Title: PE O-40:6

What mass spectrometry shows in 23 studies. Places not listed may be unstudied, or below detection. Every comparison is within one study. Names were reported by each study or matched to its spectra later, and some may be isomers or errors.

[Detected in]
• liver (Mus musculus): 6 studies
• blood serum (Mus musculus): 3 studies
• blood plasma (Homo sapiens): 2 studies
• skeletal muscle (Mus musculus): 2 studies
• heart (Mus musculus): 2 studies
• skeletal muscle (Danio rerio): 1 study
• cerebrospinal fluid (Homo sapiens): 1 study
• hepatocytes (Homo sapiens): 1 study
• brain organoids (Homo sapiens): 1 study
• HEK293T cells (Homo sapiens): 1 study
• blood serum (Homo sapiens): 1 study
• frontal cortex (Homo sapiens): 1 study
• small intestine (Mus musculus): 1 study
• epididymal white adipose tissue (Mus musculus): 1 study
• epididymal adipose tissue (Mus musculus): 1 study
• cerebral cortex (Mus musculus): 1 study
• retina (Mus musculus): 1 study
• brain (Mus musculus): 1 study
• spinal cord (Mus musculus): 1 study
• blood plasma (Mus musculus): 1 study
• mPDAC1 cells (Mus musculus): 1 study
• pancreatic cancer cells (Mus musculus): 1 study
• blood plasma (Rattus norvegicus): 1 study

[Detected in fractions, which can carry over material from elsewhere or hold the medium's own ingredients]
• frontal cortex, extracellular vesicles (Homo sapiens): 1 study

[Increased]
• blood plasma of rats fed a high-fat diet vs blood plasma of rats fed a low-fat control diet; high-fat diet vs low-fat control diet, before meal: 2.7x (n=10)
• blood plasma of rats fed a high-fat diet vs blood plasma of rats fed a low-fat control diet; high-fat diet vs low-fat control diet, after meal: 3x (n=10)
• liver of adult male C57BL/6JRcc mice; high-fat diet vs control diet after lactation, control diet from mother and during lactation: 1.7x (n=3)
• KrasG12D; Trp53-null mouse pancreatic ductal adenocarcinoma cells (mPDAC1) cultured in TIFM supplemented with 1.149 mM arginine vs KrasG12D; Trp53-null mouse pancreatic ductal adenocarcinoma cells (mPDAC1) cultured in TIFM; arginine supplementation (1.149 mM) vs none, in TIFM with lipid-replete serum: 2.9x (n=3)

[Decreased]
• liver of adult male C57BL/6J mice; carbon dioxide euthanasia vs cervical dislocation: 1.6x (n=8)
• mouse pancreatic ductal adenocarcinoma mPDAC1 cells cultured in tumor interstitial fluid medium (TIFM); alpha-eleostearic acid (50 uM, 24 h) vs vehicle, in TIFM: 1.5x (n=3)
• KrasG12D; Trp53-null mouse pancreatic ductal adenocarcinoma cells (mPDAC1) cultured in TIFM; lipid-depleted vs lipid-replete serum, in TIFM: 2.2x (n=3)
• spinal cord of Plp1-iCKO-Myrf mice; Cre-positive (Myrf loss) vs Cre-negative, 18 weeks after tamoxifen: 1.6x (n=8)
• spinal cord of Plp1-iCKO-Myrf mice; Cre-positive (Myrf loss) vs Cre-negative, 24 weeks after tamoxifen: 1.5x (n=3)